Title: Arabidopsis thaliana At2g19940 (Probable N-acetyl-gamma-glutamyl-phosphate reductase, chloroplastic) [Q93Z70]

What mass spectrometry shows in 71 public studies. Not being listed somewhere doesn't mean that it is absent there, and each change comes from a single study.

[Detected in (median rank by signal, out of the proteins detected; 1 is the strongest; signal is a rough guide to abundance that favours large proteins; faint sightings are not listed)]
- leaf	no. 490 of 2300 (16 studies, middle half 410 to 670)
- leaf epidermis (Arabidopsis thaliana with Fusarium graminearum)	no. 670 of 3600 (1 study)
- seed	no. 820 of 4600 (2 studies, 480 to 1200)
- seedling	no. 790 of 3900 (20 studies, middle half 600 to 1000)
- shoot	no. 850 of 4400 (5 studies, 350 to 2200)
- cell suspension culture	no. 890 of 4800 (1 study)
- whole plant	no. 900 of 4600 (5 studies, 630 to 1300)
- leaf epidermis	no. 830 of 3700 (1 study)
- seedling (Arabidopsis thaliana with Actinacidiphila cocklensis)	no. 670 of 2400 (1 study)
- seedling (Arabidopsis thaliana with Actinacidiphila bryophytorum)	no. 710 of 2400 (1 study)
- rosette	no. 830 of 2500 (5 studies, 470 to 1400)
- cultured cells	no. 1100 of 3500 (3 studies, 830 to 1200)
- dry seed	no. 1000 of 2800 (1 study)
- root	no. 1800 of 5700 (6 studies, 630 to 2800)
- embryo	no. 1200 of 1900 (1 study)

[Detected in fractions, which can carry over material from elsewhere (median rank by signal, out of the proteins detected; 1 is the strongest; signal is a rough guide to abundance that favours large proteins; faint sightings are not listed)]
- leaf, chloroplasts	no. 230 of 1400 (1 study)
- hypocotyl, cytosol	no. 400 of 2900 (1 study)
- cotyledon, soluble fraction	no. 400 of 1800 (1 study)
- leaf, apoplastic fluid	no. 360 of 1300 (1 study)
- cell suspension culture, soluble fraction	no. 770 of 6000 (1 study)
- leaf apoplast, apoplastic fluid (Arabidopsis thaliana with Albugo laibachii)	no. 460 of 2000 (1 study)
- leaf apoplast, apoplastic fluid	no. 450 of 1800 (1 study)
- seed, monosomes	no. 1500 of 6300 (1 study)
- seed, polysomes	no. 1500 of 5300 (1 study)

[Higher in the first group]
- Cvi-0 vs Col-0, imbibed seeds, monosomal fraction [seeds of Arabidopsis thaliana accession Cvi-0 vs seeds of Arabidopsis thaliana accession Col-0]: 2.3x (n=3)
- 24 h white light vs 0 h (etiolated) [whole seedlings of Arabidopsis thaliana Col-0 grown 3 days in the dark]: 1.6x (n=3)
- 48 h white light vs 0 h (etiolated) [whole seedlings of Arabidopsis thaliana Col-0 grown 3 days in the dark]: 2.2x (n=3)
- 72 h white light vs 0 h (etiolated) [whole seedlings of Arabidopsis thaliana Col-0 grown 3 days in the dark]: 2.6x (n=3)
- 96 h white light vs 0 h (etiolated) [whole seedlings of Arabidopsis thaliana Col-0 grown 3 days in the dark]: 2.7x (n=3)
- snap33-1 mutant vs wild type [12-day-old Arabidopsis thaliana seedlings]: 3.4x (n=3)
- carbon starvation vs control with carbon [Arabidopsis thaliana Col-0 plants]: 1.5x (n=4)

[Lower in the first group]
- pNHP1 line vs wild type [leaves of 28-day-old Arabidopsis thaliana plants]: 2.4x (n=3)
- pNHP2 line vs wild type [leaves of 28-day-old Arabidopsis thaliana plants]: 2.5x (n=3)
- 48 h vs 26 h after imbibition [seeds of Arabidopsis thaliana Col-0]: 1.6x (n=3)

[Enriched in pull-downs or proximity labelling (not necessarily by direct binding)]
- YFP-PAD4 pull-down vs YFP alone [GFP-trap pull-downs from rosette leaves of Arabidopsis thaliana 6 h after Pf0-1 avrRps4 infiltration]: 3.1x (n=4)
- SAG101-YFP pull-down vs YFP alone [GFP-trap pull-downs from rosette leaves of Arabidopsis thaliana 6 h after Pf0-1 avrRps4 infiltration]: 2.7x (n=4)
- YFP-RH3 pull-down vs untransformed control, Pst DC3000 (HopZ1a) inoculated [anti-GFP pull-downs from leaves of adult Arabidopsis thaliana plants inoculated with Pseudomonas syringae pv. tomato DC3000 (HopZ1a)]: 3.1x (n=3)
- SWP73A-YFP pull-down vs YFP-only control [anti-GFP pull-downs from three-week-old Arabidopsis thaliana plants]: 8.6x (n=6)
- SWP73B-YFP pull-down vs YFP-only control [anti-GFP pull-downs from three-week-old Arabidopsis thaliana plants]: 6.9x (n=6)